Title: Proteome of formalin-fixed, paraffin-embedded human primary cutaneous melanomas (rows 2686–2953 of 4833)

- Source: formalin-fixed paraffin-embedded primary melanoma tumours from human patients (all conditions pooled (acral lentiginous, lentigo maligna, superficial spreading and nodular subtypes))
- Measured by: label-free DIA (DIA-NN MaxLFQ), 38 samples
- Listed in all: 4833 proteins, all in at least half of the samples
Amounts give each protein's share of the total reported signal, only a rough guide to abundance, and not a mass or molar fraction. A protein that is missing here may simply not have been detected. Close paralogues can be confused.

- CHMP3 [Q9Y3E7] [20 ppm, detected in 37 of 38]
- PPP1R11 [O60927] [20 ppm, detected in 31 of 38]
- EPB41L3 [Q9Y2J2] [20 ppm]
- UBXN4 [Q92575] [20 ppm, detected in 32 of 38]
- CLCN7 [P51798] [20 ppm, detected in 35 of 38]
- MAPK14 [Q16539] [20 ppm, detected in 34 of 38]
- NUDCD1 [Q96RS6] [20 ppm, detected in 34 of 38]
- AKAP17A [Q02040] [20 ppm, detected in 23 of 38]
- MRPS6 [P82932] [20 ppm, detected in 25 of 38]
- SNX17 [Q15036] [20 ppm]
- SGTA [O43765] [20 ppm, detected in 35 of 38]
- SRP19 [P09132] [20 ppm, detected in 33 of 38]
- PPFIBP2 [Q8ND30] [20 ppm, detected in 24 of 38]
- NENF [Q9UMX5] [20 ppm, detected in 37 of 38]
- MTHFS [P49914] [20 ppm, detected in 30 of 38]
- NPC1 [O15118] [20 ppm, detected in 28 of 38]
- SEPTIN5 [Q99719] [20 ppm, detected in 26 of 38]
- GTF2F1 [P35269] [20 ppm, detected in 32 of 38]
- VBP1 [P61758] [20 ppm, detected in 34 of 38]
- SLC44A2 [Q8IWA5] [20 ppm, detected in 37 of 38]
- PLSCR3 [Q9NRY6] [20 ppm, detected in 25 of 38]
- PSMG1 [O95456] [20 ppm, detected in 28 of 38]
- MRPS33 [Q9Y291] [20 ppm, detected in 30 of 38]
- RBBP9 [O75884] [20 ppm, detected in 35 of 38]
- SUN1 [O94901] [20 ppm, detected in 35 of 38]
- MRPL22 [Q9NWU5] [20 ppm, detected in 36 of 38]
- SLC25A20 [O43772] [20 ppm, detected in 34 of 38]
- RAB12 [Q6IQ22] [20 ppm, detected in 36 of 38]
- STK24 [Q9Y6E0] [20 ppm, detected in 35 of 38]
- SCRN2 [Q96FV2] [20 ppm, detected in 37 of 38]
- SULT2B1 [O00204] [20 ppm, detected in 26 of 38]
- MRPL37 [Q9BZE1] [20 ppm, detected in 28 of 38]
- AGPAT3 [Q9NRZ7] [20 ppm, detected in 26 of 38]
- ACACA [Q13085] [20 ppm, detected in 31 of 38]
- LNPEP [Q9UIQ6] [20 ppm, detected in 34 of 38]
- RRAGC [Q9HB90] [20 ppm, detected in 31 of 38]
- PIP [P12273] [20 ppm, detected in 30 of 38]
- SIRPA [P78324] [19 ppm]
- QPCTL [Q9NXS2] [19 ppm, detected in 31 of 38]
- CCDC50 [Q8IVM0] [19 ppm, detected in 36 of 38]
- ARHGEF2 [Q92974] [19 ppm, detected in 36 of 38]
- ABHD11 [Q8NFV4] [19 ppm, detected in 33 of 38]
- METAP1 [P53582] [19 ppm, detected in 31 of 38]
- DOCK7 [Q96N67] [19 ppm, detected in 29 of 38]
- LYN [P07948] [19 ppm, detected in 34 of 38]
- HIBCH [Q6NVY1] [19 ppm, detected in 36 of 38]
- PON2 [Q15165] [19 ppm, detected in 26 of 38]
- AMPD2 [Q01433] [19 ppm, detected in 37 of 38]
- PRRC2C [Q9Y520] [19 ppm, detected in 33 of 38]
- AP3M1 [Q9Y2T2] [19 ppm, detected in 31 of 38]
- LRRFIP1 [Q32MZ4] [19 ppm, detected in 37 of 38]
- SERPINB7 [O75635] [19 ppm, detected in 30 of 38]
- LIMD2 [Q9BT23] [19 ppm, detected in 30 of 38]
- CSPG4 [Q6UVK1] [19 ppm, detected in 37 of 38]
- PTGES [O14684] [19 ppm, detected in 23 of 38]
- NOP58 [Q9Y2X3] [19 ppm, detected in 32 of 38]
- CTSH [P09668] [19 ppm, detected in 35 of 38]
- PLAA [Q9Y263] [19 ppm, detected in 37 of 38]
- SH3GLB2 [Q9NR46] [19 ppm, detected in 37 of 38]
- FTO [Q9C0B1] [19 ppm, detected in 35 of 38]
- DRG1 [Q9Y295] [19 ppm, detected in 35 of 38]
- PROCR [Q9UNN8] [19 ppm, detected in 32 of 38]
- GPX8 [Q8TED1] [19 ppm, detected in 27 of 38]
- ENAH [Q8N8S7] [19 ppm, detected in 36 of 38]
- RBM22 [Q9NW64] [19 ppm, detected in 35 of 38]
- CHLSN [Q9BRJ6] [19 ppm, detected in 35 of 38]
- YTHDF2 [Q9Y5A9] [19 ppm, detected in 30 of 38]
- U2SURP [O15042] [19 ppm, detected in 34 of 38]
- GET4 [Q7L5D6] [19 ppm, detected in 33 of 38]
- DHX30 [Q7L2E3] [19 ppm, detected in 31 of 38]
- SRC [P12931] [19 ppm, detected in 37 of 38]
- EXOSC2 [Q13868] [19 ppm, detected in 30 of 38]
- GSK3B [P49841] [19 ppm, detected in 35 of 38]
- RAE1 [P78406] [19 ppm, detected in 34 of 38]
- ATP13A1 [Q9HD20] [19 ppm, detected in 35 of 38]
- ARRB1 [P49407] [19 ppm, detected in 34 of 38]
- POF1B [Q8WVV4] [19 ppm, detected in 32 of 38]
- SNX27 [Q96L92] [19 ppm, detected in 35 of 38]
- MRPS17 [Q9Y2R5] [19 ppm, detected in 23 of 38]
- PARVA [Q9NVD7] [19 ppm, detected in 33 of 38]
- LCP2 [Q13094] [19 ppm, detected in 31 of 38]
- GNG10 [P50151] [19 ppm, detected in 31 of 38]
- TOMM40 [O96008] [19 ppm, detected in 28 of 38]
- SLC25A22 [Q9H936] [19 ppm, detected in 29 of 38]
- DNAJC11 [Q9NVH1] [19 ppm, detected in 35 of 38]
- STARD10 [Q9Y365] [19 ppm, detected in 33 of 38]
- LMCD1 [Q9NZU5] [19 ppm, detected in 35 of 38]
- NCOA5 [Q9HCD5] [19 ppm, detected in 35 of 38]
- PLTP [P55058] [19 ppm, detected in 36 of 38]
- LGMN [Q99538] [19 ppm, detected in 28 of 38]
- MRPL12 [P52815] [19 ppm, detected in 27 of 38]
- KRT23 [Q9C075] [19 ppm, detected in 28 of 38]
- MAGED2 [Q9UNF1] [19 ppm, detected in 36 of 38]
- GIPC1 [O14908] [19 ppm, detected in 34 of 38]
- PPP2R5D [Q14738] [19 ppm, detected in 33 of 38]
- PPM1B [O75688] [19 ppm, detected in 35 of 38]
- PPIE [Q9UNP9] [19 ppm, detected in 27 of 38]
- PPP4R3A [Q6IN85] [19 ppm, detected in 28 of 38]
- NCK1 [P16333] [19 ppm, detected in 35 of 38]
- AK4 [P27144] [19 ppm, detected in 37 of 38]
- UAP1 [Q16222] [19 ppm, detected in 32 of 38]
- USP9X [Q93008] [18 ppm, detected in 35 of 38]
- IL1RN [P18510] [18 ppm, detected in 31 of 38]
- MAPKAPK3 [Q16644] [18 ppm, detected in 35 of 38]
- ERLEC1 [Q96DZ1] [18 ppm, detected in 28 of 38]
- EXOSC9 [Q06265] [18 ppm, detected in 30 of 38]
- SQSTM1 [Q13501] [18 ppm, detected in 28 of 38]
- SKIC2 [Q15477] [18 ppm, detected in 32 of 38]
- MFSD1 [Q9H3U5] [18 ppm, detected in 34 of 38]
- DCTN6 [O00399] [18 ppm, detected in 32 of 38]
- MSRA [Q9UJ68] [18 ppm, detected in 31 of 38]
- TCOF1 [Q13428] [18 ppm, detected in 31 of 38]
- PRKAG1 [P54619] [18 ppm, detected in 31 of 38]
- CCDC43 [Q96MW1] [18 ppm, detected in 31 of 38]
- EIF2B3 [Q9NR50] [18 ppm, detected in 33 of 38]
- MRPL16 [Q9NX20] [18 ppm, detected in 36 of 38]
- UBA6 [A0AVT1] [18 ppm, detected in 33 of 38]
- CHID1 [Q9BWS9] [18 ppm, detected in 33 of 38]
- POLR1C [O15160] [18 ppm, detected in 34 of 38]
- NCBP1 [Q09161] [18 ppm, detected in 32 of 38]
- PLCD1 [P51178] [18 ppm, detected in 34 of 38]
- FXR1 [P51114] [18 ppm, detected in 33 of 38]
- CHRAC1 [Q9NRG0] [18 ppm, detected in 26 of 38]
- GADD45GIP1 [Q8TAE8] [18 ppm, detected in 31 of 38]
- ATG3 [Q9NT62] [18 ppm, detected in 35 of 38]
- XRCC1 [P18887] [18 ppm, detected in 36 of 38]
- MYO18A [Q92614] [18 ppm, detected in 33 of 38]
- CSNK1A1 [P48729] [18 ppm, detected in 35 of 38]
- AQR [O60306] [18 ppm, detected in 32 of 38]
- NHLRC2 [Q8NBF2] [18 ppm, detected in 28 of 38]
- UBE2E2 [Q96LR5] [18 ppm, detected in 28 of 38]
- ATG7 [O95352] [18 ppm, detected in 35 of 38]
- AP1M1 [Q9BXS5] [18 ppm, detected in 35 of 38]
- CDKN2AIP [Q9NXV6] [18 ppm, detected in 34 of 38]
- MTX1 [Q13505] [18 ppm, detected in 35 of 38]
- CYB5B [O43169] [18 ppm]
- KLK5 [Q9Y337] [18 ppm, detected in 24 of 38]
- MRPL57 [Q9BQC6] [18 ppm, detected in 23 of 38]
- AQP5 [P55064] [18 ppm, detected in 23 of 38]
- OGFR [Q9NZT2] [18 ppm, detected in 33 of 38]
- RETREG3 [Q86VR2] [18 ppm, detected in 35 of 38]
- TTC38 [Q5R3I4] [18 ppm, detected in 34 of 38]
- PMPCA [Q10713] [18 ppm, detected in 35 of 38]
- KHDRBS3 [O75525] [18 ppm, detected in 30 of 38]
- BCL7C [Q8WUZ0] [18 ppm, detected in 34 of 38]
- TARS2 [Q9BW92] [18 ppm, detected in 33 of 38]
- MYO5A [Q9Y4I1] [18 ppm, detected in 32 of 38]
- TBXAS1 [P24557] [18 ppm, detected in 31 of 38]
- ENOPH1 [Q9UHY7] [18 ppm, detected in 29 of 38]
- IGSF8 [Q969P0] [18 ppm, detected in 34 of 38]
- MDP1 [Q86V88] [18 ppm, detected in 36 of 38]
- SORBS1 [Q9BX66] [18 ppm, detected in 37 of 38]
- GHDC [Q8N2G8] [18 ppm, detected in 34 of 38]
- AHCYL2 [Q96HN2] [18 ppm, detected in 31 of 38]
- RAD21 [O60216] [18 ppm, detected in 33 of 38]
- TMEM50A [O95807] [18 ppm, detected in 31 of 38]
- LPA [P08519] [18 ppm, detected in 29 of 38]
- IGF2BP2 [Q9Y6M1] [18 ppm, detected in 29 of 38]
- TBCC [Q15814] [17 ppm, detected in 36 of 38]
- SCRIB [Q14160] [17 ppm, detected in 36 of 38]
- VPS33A [Q96AX1] [17 ppm, detected in 36 of 38]
- AGO1 [Q9UL18] [17 ppm, detected in 33 of 38]
- FERMT2 [Q96AC1] [17 ppm, detected in 34 of 38]
- GSTM2 [P28161] [17 ppm, detected in 33 of 38]
- TSSC4 [Q9Y5U2] [17 ppm, detected in 33 of 38]
- DNAJB6 [O75190] [17 ppm, detected in 32 of 38]
- BST2 [Q10589] [17 ppm, detected in 31 of 38]
- NQO2 [P16083] [17 ppm, detected in 33 of 38]
- PRKCD [Q05655] [17 ppm, detected in 32 of 38]
- EXOC8 [Q8IYI6] [17 ppm, detected in 31 of 38]
- MBNL2 [Q5VZF2] [17 ppm, detected in 32 of 38]
- LYRM4 [Q9HD34] [17 ppm, detected in 26 of 38]
- TIMP1 [P01033] [17 ppm, detected in 34 of 38]
- EIF2B2 [P49770] [17 ppm, detected in 33 of 38]
- TRADD [Q15628] [17 ppm, detected in 35 of 38]
- EIPR1 [Q53HC9] [17 ppm, detected in 32 of 38]
- HDHD2 [Q9H0R4] [17 ppm, detected in 36 of 38]
- HSPA12A [O43301] [17 ppm, detected in 37 of 38]
- HDHD5 [Q9BXW7] [17 ppm, detected in 30 of 38]
- CMBL [Q96DG6] [17 ppm, detected in 34 of 38]
- COL17A1 [Q9UMD9] [17 ppm, detected in 23 of 38]
- WFS1 [O76024] [17 ppm, detected in 33 of 38]
- STAMBP [O95630] [17 ppm, detected in 35 of 38]
- HSPA12B [Q96MM6] [17 ppm, detected in 36 of 38]
- FCER1G [P30273] [17 ppm, detected in 23 of 38]
- CDK11B [P21127] [17 ppm, detected in 35 of 38]
- FAM98B [Q52LJ0] [17 ppm, detected in 35 of 38]
- FDFT1 [P37268] [17 ppm, detected in 29 of 38]
- NR2C2AP [Q86WQ0] [17 ppm, detected in 34 of 38]
- CNOT2 [Q9NZN8] [17 ppm, detected in 33 of 38]
- NUP160 [Q12769] [17 ppm, detected in 34 of 38]
- COPG2 [Q9UBF2] [17 ppm, detected in 35 of 38]
- TIMM10 [P62072] [17 ppm, detected in 33 of 38]
- TBC1D5 [Q92609] [17 ppm, detected in 35 of 38]
- ARFGAP2 [Q8N6H7] [17 ppm, detected in 36 of 38]
- MRPL53 [Q96EL3] [17 ppm, detected in 31 of 38]
- MRPS14 [O60783] [17 ppm, detected in 30 of 38]
- MRPL34 [Q9BQ48] [17 ppm, detected in 31 of 38]
- AFM [P43652] [17 ppm, detected in 34 of 38]
- CCDC93 [Q567U6] [17 ppm, detected in 28 of 38]
- DKC1 [O60832] [17 ppm, detected in 35 of 38]
- SYTL1 [Q8IYJ3] [17 ppm, detected in 32 of 38]
- TTC1 [Q99614] [17 ppm, detected in 33 of 38]
- NUDT19 [A8MXV4] [17 ppm, detected in 31 of 38]
- EVL [Q9UI08] [17 ppm, detected in 29 of 38]
- ITGB4 [P16144] [17 ppm, detected in 33 of 38]
- C8orf82 [Q6P1X6] [17 ppm, detected in 34 of 38]
- FAM3C [Q92520] [17 ppm, detected in 35 of 38]
- STRN [O43815] [17 ppm, detected in 34 of 38]
- ARFGEF1 [Q9Y6D6] [17 ppm, detected in 28 of 38]
- MYO5C [Q9NQX4] [17 ppm, detected in 32 of 38]
- AP3D1 [O14617] [17 ppm, detected in 29 of 38]
- MRPL49 [Q13405] [17 ppm, detected in 28 of 38]
- TRAPPC4 [Q9Y296] [17 ppm, detected in 33 of 38]
- NUP205 [Q92621] [17 ppm, detected in 32 of 38]
- TK2 [O00142] [17 ppm, detected in 30 of 38]
- PTGS1 [P23219] [17 ppm, detected in 32 of 38]
- MRPL9 [Q9BYD2] [17 ppm, detected in 28 of 38]
- STAT6 [P42226] [17 ppm, detected in 33 of 38]
- SIGMAR1 [Q99720] [17 ppm, detected in 29 of 38]
- RSL1D1 [O76021] [17 ppm, detected in 31 of 38]
- AARSD1 [Q9BTE6] [17 ppm, detected in 35 of 38]
- TGFB1 [P01137] [17 ppm, detected in 26 of 38]
- SLK [Q9H2G2] [17 ppm, detected in 37 of 38]
- DHRS7B [Q6IAN0] [17 ppm, detected in 31 of 38]
- METAP2 [P50579] [17 ppm, detected in 34 of 38]
- STXBP2 [Q15833] [17 ppm, detected in 34 of 38]
- PLOD1 [Q02809] [17 ppm, detected in 33 of 38]
- NPEPL1 [Q8NDH3] [17 ppm, detected in 36 of 38]
- RRM2B [Q7LG56] [17 ppm, detected in 31 of 38]
- HAAO [P46952] [17 ppm, detected in 36 of 38]
- STK4 [Q13043] [17 ppm, detected in 31 of 38]
- MRPS26 [Q9BYN8] [16 ppm, detected in 29 of 38]
- BIN1 [O00499] [16 ppm, detected in 35 of 38]
- SSH3 [Q8TE77] [16 ppm, detected in 36 of 38]
- GOSR1 [O95249] [16 ppm, detected in 26 of 38]
- RBX1 [P62877] [16 ppm, detected in 32 of 38]
- ARAP1 [Q96P48] [16 ppm, detected in 35 of 38]
- DIS3 [Q9Y2L1] [16 ppm, detected in 33 of 38]
- SOAT1 [P35610] [16 ppm, detected in 25 of 38]
- TSC22D4 [Q9Y3Q8] [16 ppm, detected in 32 of 38]
- ALG1 [Q9BT22] [16 ppm, detected in 31 of 38]
- IBA57 [Q5T440] [16 ppm, detected in 34 of 38]
- NUP37 [Q8NFH4] [16 ppm, detected in 29 of 38]
- TSG101 [Q99816] [16 ppm, detected in 34 of 38]
- XAB2 [Q9HCS7] [16 ppm, detected in 32 of 38]
- KRAS [P01116] [16 ppm, detected in 32 of 38]
- FCN3 [O75636] [16 ppm, detected in 34 of 38]
- PPBP [P02775] [16 ppm, detected in 28 of 38]
- HDHD3 [Q9BSH5] [16 ppm, detected in 31 of 38]
- TMCO1 [Q9UM00] [16 ppm, detected in 30 of 38]
- SLC27A3 [Q5K4L6] [16 ppm]
- MTM1 [Q13496] [16 ppm, detected in 32 of 38]
- GIT1 [Q9Y2X7] [16 ppm, detected in 30 of 38]
- RBM42 [Q9BTD8] [16 ppm, detected in 33 of 38]
- CNPY3 [Q9BT09] [16 ppm, detected in 24 of 38]
- RHOT1 [Q8IXI2] [16 ppm, detected in 31 of 38]
- NDUFAF3 [Q9BU61] [16 ppm, detected in 31 of 38]
- LSM12 [Q3MHD2] [16 ppm, detected in 33 of 38]
- ERI3 [O43414] [16 ppm, detected in 32 of 38]
- HTATIP2 [Q9BUP3] [16 ppm, detected in 36 of 38]
- SS18 [Q15532] [16 ppm, detected in 37 of 38]
- ARPP19 [P56211] [16 ppm, detected in 31 of 38]
- UBXN6 [Q9BZV1] [16 ppm, detected in 33 of 38]
- RAB24 [Q969Q5] [16 ppm, detected in 25 of 38]
- DNAJB4 [Q9UDY4] [16 ppm, detected in 32 of 38]
- GSDMD [P57764] [16 ppm, detected in 27 of 38]
- TMX3 [Q96JJ7] [16 ppm, detected in 32 of 38]